== PF3D7_1119000 – Acyl-CoA-binding protein, putative, Plasmodium falciparum ==

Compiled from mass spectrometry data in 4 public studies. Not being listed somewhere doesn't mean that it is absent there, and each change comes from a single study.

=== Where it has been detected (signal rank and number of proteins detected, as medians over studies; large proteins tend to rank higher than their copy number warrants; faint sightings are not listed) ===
asexual blood stage (Plasmodium falciparum with Homo sapiens) — no. 910 of 5900 (1 study)
gametocytes — no. 820 of 4300 (1 study)
cultured cells — no. 1000 of 3800 (2 studies, 520 to 1500)
cultured cells (Plasmodium falciparum with Homo sapiens) — no. 870 of 2500 (1 study)